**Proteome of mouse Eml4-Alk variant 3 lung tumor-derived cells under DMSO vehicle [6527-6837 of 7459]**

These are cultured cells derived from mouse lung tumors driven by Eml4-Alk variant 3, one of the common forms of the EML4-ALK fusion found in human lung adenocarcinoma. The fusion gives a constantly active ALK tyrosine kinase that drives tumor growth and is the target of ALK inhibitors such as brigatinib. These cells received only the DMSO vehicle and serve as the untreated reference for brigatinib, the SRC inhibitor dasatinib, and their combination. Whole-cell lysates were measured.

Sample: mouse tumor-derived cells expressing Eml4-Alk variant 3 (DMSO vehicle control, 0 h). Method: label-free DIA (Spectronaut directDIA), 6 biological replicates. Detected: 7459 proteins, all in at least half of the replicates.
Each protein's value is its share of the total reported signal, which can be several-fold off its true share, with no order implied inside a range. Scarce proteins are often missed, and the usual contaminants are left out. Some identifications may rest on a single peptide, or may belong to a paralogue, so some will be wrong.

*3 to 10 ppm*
gene,protein
2700097O09Rik,RIKEN cDNA 2700097O09 gene
Aamdc,Mth938 domain-containing protein
Abca3,Phospholipid-transporting ATPase ABCA3
Aldh5a1,"Succinate-semialdehyde dehydrogenase, mitochondrial"
Ambra1,Activating molecule in BECN1-regulated autophagy protein 1
Amotl2,Angiomotin-like protein 2
Ankib1,Ankyrin repeat and IBR domain-containing protein 1
Ap5z1,AP-5 complex subunit zeta-1
Arid4b,AT-rich interactive domain-containing protein 4B
Atg9a,Autophagy-related protein 9A
Atp2c1,Calcium-transporting ATPase type 2C member 1
B4galt6,"Beta-1,4-galactosyltransferase 6"
Bcam,Basal cell adhesion molecule
Bcor,BCL-6 corepressor
Bicd1,Protein bicaudal D homolog 1
Bmp1,Bone morphogenetic protein 1
Bri3,Membrane protein BRI3
Card6,"Caspase recruitment domain family, member 6"
Cd109,CD109 antigen
Cd276,CD276 antigen
Cdc6,Cell division control protein 6 homolog
Cdk12,Cyclin-dependent kinase 12
Cep170b,Centrosomal protein of 170 kDa protein B
Cfb,Complement factor B
Chd2,Chromodomain-helicase-DNA-binding protein 2
Clasrp,CLK4-associating serine/arginine rich protein
Cnnm2,Metal transporter CNNM2
Cnot4,CCR4-NOT transcription complex subunit 4
Cox6a1,"Cytochrome c oxidase subunit 6A1, mitochondrial"
Csrp2,Cysteine and glycine-rich protein 2
Dennd3,DENN domain-containing protein 3
Dtnbp1,Dysbindin
Dusp28,Dual specificity phosphatase 28
Enpp2,Autotaxin
Ero1b,ERO1-like protein beta
Fam104a,"Family with sequence similarity 104, member A"
Fam168a,Protein FAM168A
Fam171a2,Protein FAM171A2
Fam234b,Protein FAM234B
Fdft1,Squalene synthase
Fmn1,Formin-1
Focad,Focadhesin
Gabarap,Gamma-aminobutyric acid receptor-associated protein
Galm,Galactose mutarotase
Gfod1,Glucose-fructose oxidoreductase domain-containing protein 1
Gpsm2,G-protein-signaling modulator 2
Gulp1,PTB domain-containing engulfment adapter protein 1
Hdac4,Histone deacetylase 4
Htt,Huntingtin
Ift43,Intraflagellar transport protein 43 homolog
Il6st,Interleukin-6 receptor subunit beta
Itfg1,T-cell immunomodulatory protein
Itgb1bp1,Integrin beta-1-binding protein 1
Kat5,Histone acetyltransferase KAT5
Kat8,Histone acetyltransferase KAT8
Klf4,Krueppel-like factor 4
Klhl11,Kelch-like protein 11
Kmt2d,Histone-lysine N-methyltransferase 2D
Lamb2,Laminin subunit beta-2
Lig4,DNA ligase 4
Lpin2,Phosphatidate phosphatase LPIN2
Lrp5,Low-density lipoprotein receptor-related protein 5
Man2b2,Epididymis-specific alpha-mannosidase
Mapk6,Mitogen-activated protein kinase 6
Mapkapk5,MAP kinase-activated protein kinase 5
Mastl,Serine/threonine-protein kinase greatwall
Mcoln1,Mucolipin-1
Mcrs1,Microspherule protein 1
Meak7,MTOR-associated protein MEAK7
Med29,Mediator of RNA polymerase II transcription subunit 29
Mettl14,N(6)-adenosine-methyltransferase non-catalytic subunit METTL14
Mettl8,Methyltransferase-like protein
Mex3c,RNA-binding E3 ubiquitin-protein ligase MEX3C
Mmp14,Matrix metalloproteinase-14
Mphosph8,M-phase phosphoprotein 8
Mrpl32,Large ribosomal subunit protein bL32m
mt-Nd2,NADH-ubiquinone oxidoreductase chain 2
Mtrf1l,"Peptide chain release factor 1-like, mitochondrial"
Muc1,Mucin-1
Muc5b,"Mucin 5, subtype B, tracheobronchial"
Naga,Alpha-N-acetylgalactosaminidase
Ndufaf4,NADH dehydrogenase [ubiquinone] 1 alpha subcomplex assembly factor 4
Nebl,LIM zinc-binding domain-containing Nebulette
Nek3,Serine/threonine-protein kinase Nek3
Nkiras2,NF-kappa-B inhibitor-interacting Ras-like protein 2
Nubpl,Iron-sulfur cluster transfer protein NUBPL
Oaf,Out at first protein homolog
Obi1,ORC ubiquitin ligase 1
Osbpl6,Oxysterol-binding protein-related protein 6
Parm1,Prostate androgen-regulated mucin-like protein 1 homolog
Pcgf6,Polycomb group RING finger protein 6
Pcolce2,Procollagen C-endopeptidase enhancer 2
Pde4d,"3',5'-cyclic-AMP phosphodiesterase 4D"
Pkp4,Plakophilin-4
Plekha3,Pleckstrin homology domain-containing family A member 3
Polg,DNA polymerase subunit gamma-1
Prkcb,Protein kinase C beta type
Prkd3,Serine/threonine-protein kinase D3
Prorp,Mitochondrial ribonuclease P catalytic subunit
Prss23,Serine protease 23
Psmb8,Proteasome subunit beta type-8
Ptpru,Receptor-type tyrosine-protein phosphatase U
Rab43,Ras-related protein Rab-43
Rab6b,Ras-related protein Rab-6B
Rad9a,Cell cycle checkpoint control protein RAD9A
Rai1,Retinoic acid-induced protein 1
Rb1cc1,RB1-inducible coiled-coil protein 1
Rigi,Antiviral innate immune response receptor RIG-I
Rimoc1,RAB7A-interacting MON1-CCZ1 complex subunit 1
Rnd3,Rho-related GTP-binding protein RhoE
Rnft1,E3 ubiquitin-protein ligase RNFT1
Rtn4ip1,"NAD(P)H oxidoreductase RTN4IP1, mitochondrial"
Sacs,Sacsin
Samd4a,Protein Smaug homolog 1
Scai,Protein SCAI
Slc22a23,Solute carrier family 22 member 23
Slc25a28,Mitoferrin-2
Slc31a2,Protein SLC31A2
Slc35b1,Solute carrier family 35 member B1
Slc35d1,Nucleotide sugar transporter SLC35D1
Slc39a1,Zinc transporter ZIP1
Slc49a4,Solute carrier family 49 member 4
Slc4a8,Electroneutral sodium bicarbonate exchanger 1
Smg6,Telomerase-binding protein EST1A
Snupn,Snurportin-1
Snx21,Sorting nexin-21
Sox4,Transcription factor SOX-4
Sphk2,Sphingosine kinase 2
Ssbp4,Single stranded DNA-binding protein 4
Sufu,Suppressor of fused homolog
Syk,Tyrosine-protein kinase SYK
Tab2,TGF-beta-activated kinase 1 and MAP3K7-binding protein 2
Tab3,TGF-beta-activated kinase 1 and MAP3K7-binding protein 3
Tango2,Transport and Golgi organization 2 homolog
Tasor,Protein TASOR
Tbc1d24,TBC1 domain family member 24
Tcf20,Transcription factor 20
Tex2,Testis-expressed protein 2
Tfap4,Activator protein 4
Tgfbr2,TGF-beta receptor type-2
Thap4,Peroxynitrite isomerase THAP4
Tmtc4,Protein O-mannosyl-transferase TMTC4
Trappc10,Trafficking protein particle complex subunit 10
Trim44,Tripartite motif-containing protein 44
Ttc21b,Tetratricopeptide repeat protein 21B
Tuft1,Tuftelin
Tut4,Terminal uridylyltransferase 4
Upf3a,UPF3 regulator of nonsense transcripts homolog A (Yeast)
Vezt,Vezatin
Vgll4,Transcription cofactor vestigial-like protein 4
Vnn3,Vascular non-inflammatory molecule 3
Wwox,WW domain-containing oxidoreductase
Zbtb33,Transcriptional regulator Kaiso
Zeb2,Zinc finger E-box-binding homeobox 2
Zfp266,Zinc finger protein 266
Zfp65,Zinc finger protein 65
Znf771,Zinc finger protein 771

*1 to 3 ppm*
gene,name
2310061I04Rik,RIKEN cDNA 2310061I04 gene
Abca2,ATP-binding cassette sub-family A member 2
Abca5,Cholesterol transporter ABCA5
Abhd13,Protein ABHD13
Abl1,Tyrosine-protein kinase ABL1
Adat3,Probable inactive tRNA-specific adenosine deaminase-like protein 3
Adck5,Uncharacterized aarF domain-containing protein kinase 5
Ajuba,LIM domain-containing protein ajuba
Alas1,"5-aminolevulinate synthase, non-specific, mitochondrial"
Alg6,"Dolichyl pyrophosphate Man9GlcNAc2 alpha-1,3-glucosyltransferase"
Angel2,Protein angel homolog 2
Ankrd54,Ankyrin repeat domain-containing protein 54
Apbb1,Amyloid beta precursor protein binding family B member 1
Aspm,Abnormal spindle-like microcephaly-associated protein homolog
Atg13,Autophagy-related protein 13
Bcl2l11,Bcl-2-like protein 11
Bltp2,Bridge-like lipid transfer protein family member 2
Brip1,Fanconi anemia group J protein homolog
C1galt1,Glycoprotein-N-acetylgalactosamine 3-beta-galactosyltransferase 1
Casp9,Caspase-9
Cebpd,CCAAT/enhancer-binding protein delta
Cfap410,Cilia- and flagella-associated protein 410
Cln5,Bis(monoacylglycero)phosphate synthase CLN5
Clspn,Claspin
Clybl,"Citramalyl-CoA lyase, mitochondrial"
Col3a1,Collagen alpha-1(III) chain
Coq8b,"Atypical kinase COQ8B, mitochondrial"
Ctnnal1,Alpha-catulin
Ctse,Cathepsin E
Dhx34,Probable ATP-dependent RNA helicase DHX34
Dpagt1,UDP-N-acetylglucosamine--dolichyl-phosphate N-acetylglucosaminephosphotransferase
Dync2li1,Cytoplasmic dynein 2 light intermediate chain 1
Eif2ak4,eIF-2-alpha kinase GCN2
Eif4ebp2,Eukaryotic translation initiation factor 4E-binding protein 2
Elovl1,Very long chain fatty acid elongase 1
Evi5,Ecotropic viral integration site 5 protein
F8a1,40-kDa huntingtin-associated protein
Fabp3,"Fatty acid-binding protein, heart"
Fam120b,Constitutive coactivator of peroxisome proliferator-activated receptor gamma
Fam193a,Protein FAM193A
Fbxo2,F-box only protein 2
Fbxo21,F-box only protein 21
Fhip1b,FHF complex subunit HOOK-interacting protein 1B
Firrm,FIGNL1-interacting regulator of recombination and mitosis
Foxo3,Forkhead box protein O3
Gcc1,GRIP and coiled-coil domain-containing protein 1
Gnpat,Dihydroxyacetone phosphate acyltransferase
Gon4l,GON-4-like protein
Gpalpp1,GPALPP motifs-containing protein 1
Gpat3,Glycerol-3-phosphate acyltransferase 3
Grem1,Gremlin-1
H60b,Histocompatibility antigen 60b
Habp4,Intracellular hyaluronan-binding protein 4
Hcfc2,Host cell factor 2
Hddc3,"Guanosine-3',5'-bis(diphosphate) 3'-pyrophosphohydrolase MESH1"
Hectd4,HECT domain E3 ubiquitin protein ligase 4
Helz,Probable helicase with zinc finger domain
Hint3,Adenosine 5'-monophosphoramidase HINT3
Ica1,Islet cell autoantigen 1
Ift140,Intraflagellar transport protein 140 homolog
Ift81,Intraflagellar transport protein 81 homolog
Ino80,Chromatin-remodeling ATPase INO80
Irf2,Interferon regulatory factor 2
Itpkb,Kinase
Klhl2,Kelch-like protein 2
Lgals4,Galectin-4
Lpcat2,Lysophosphatidylcholine acyltransferase 2
Lrrk1,Leucine-rich repeat serine/threonine-protein kinase 1
Ltbp1,Latent-transforming growth factor beta-binding protein 1
Macc1,Metastasis-associated in colon cancer 1
Maml2,Mastermind-like transcriptional coactivator 2
Mcee,"Methylmalonyl-CoA epimerase, mitochondrial"
Mgat3,"Beta-1,4-mannosyl-glycoprotein 4-beta-N-acetylglucosaminyltransferase"
Mgat4b,"Alpha-1,3-mannosyl-glycoprotein 4-beta-N-acetylglucosaminyltransferase B"
Mllt10,Protein AF-10
Mon1a,Vacuolar fusion protein MON1 homolog A
Mpp2,MAGUK p55 subfamily member 2
Mpv17l2,Mpv17-like protein 2
Mtfp1,Mitochondrial fission process protein 1
Mtnd5,NADH-ubiquinone oxidoreductase chain 5
Ncoa6,Nuclear receptor coactivator 6
Neurl4,Neuralized-like protein 4
Npat,Protein NPAT
Nptx1,Neuronal pentraxin-1
Nrp1,Neuropilin-1
Pan2,PAN2-PAN3 deadenylation complex catalytic subunit Pan2
Patz1,POZ (BTB) and AT hook-containing zinc finger 1
Pcmtd2,Protein-L-isoaspartate O-methyltransferase domain-containing protein 2
Pdgfrb,Platelet-derived growth factor receptor beta
Pigg,GPI ethanolamine phosphate transferase 2
Pigx,"GPI alpha-1,4-mannosyltransferase I, stabilizing subunit"
Plekha5,"Pleckstrin homology domain-containing, family A member 5"
Plpp1,Phospholipid phosphatase 1
Pnkd,Probable hydrolase PNKD
Polr3e,DNA-directed RNA polymerase III subunit RPC5
Pop5,Ribonuclease P/MRP protein subunit POP5
Ppm1e,Protein phosphatase 1E
Prepl,Prolyl endopeptidase-like
Prmt9,Protein arginine N-methyltransferase 9
Prnp,Major prion protein
Prr12,Proline-rich protein 12
Prrx1,Paired mesoderm homeobox protein 1
Ptpn14,Tyrosine-protein phosphatase non-receptor type 14
Q5EBG8,Uncharacterized protein C1orf50 homolog
Rassf8,Ras association domain-containing protein 8
Rgl1,Ral guanine nucleotide dissociation stimulator-like 1
Rgl2,Ral guanine nucleotide dissociation stimulator-like 2
Rmnd5a,E3 ubiquitin-protein ligase RMND5A
Rnf11,RING finger protein 11
Rnf220,E3 ubiquitin-protein ligase Rnf220
Rtkn,Rhotekin
Rundc1,RUN domain-containing protein 1
Senp7,Sentrin-specific protease 7
Shroom4,Protein Shroom4
Sipa1,Signal-induced proliferation-associated protein 1
Slc18b1,MFS-type transporter SLC18B1
Slc38a7,Sodium-coupled neutral amino acid transporter 7
Smpd1,Sphingomyelin phosphodiesterase
Sort1,Sortilin
Spred2,"Sprouty-related, EVH1 domain-containing protein 2"
Srek1ip1,Protein SREK1IP1
Tbc1d9b,TBC1 domain family member 9B
Tcp11l1,T-complex protein 11-like protein 1
Thbs4,Thrombospondin-4
Tinf2,TERF1-interacting nuclear factor 2
Tmem167b,Protein kish-B
Tmem192,Transmembrane protein 192
Tnfrsf21,Tumor necrosis factor receptor superfamily member 21
Tnip3,TNFAIP3-interacting protein 3
Tonsl,Tonsoku-like protein
Traf6,TNF receptor-associated factor 6
Trappc9,Trafficking protein particle complex subunit 9
Trdmt1,tRNA (cytosine(38)-C(5))-methyltransferase
Trim59,Tripartite motif-containing protein 59
Trmu,Mitochondrial tRNA-specific 2-thiouridylase 1
Trnau1ap,tRNA selenocysteine 1-associated protein 1
Trpm7,Transient receptor potential cation channel subfamily M member 7
Ttyh2,Protein tweety homolog 2
Txndc11,Thioredoxin domain-containing protein 11
Ubn2,Ubinuclein-2
Usp30,Ubiquitin carboxyl-terminal hydrolase 30
Usp32,Ubiquitin carboxyl-terminal hydrolase 32
Vezf1,Vascular endothelial zinc finger 1
Vps37a,Vacuolar protein sorting-associated protein 37A
Wdr20,WD repeat-containing protein 20
Wdr81,WD repeat-containing protein 81
Wipf1,WAS/WASL-interacting protein family member 1
Xylt2,Xylosyltransferase 2
Zfp930,Zinc finger protein 930
Zfp948,Zinc finger protein 948
Zfyve21,Zinc finger FYVE domain-containing protein 21
Znf787,Zinc finger protein 787
Znfx1,NFX1-type zinc finger-containing protein 1
Znrf2,E3 ubiquitin-protein ligase ZNRF2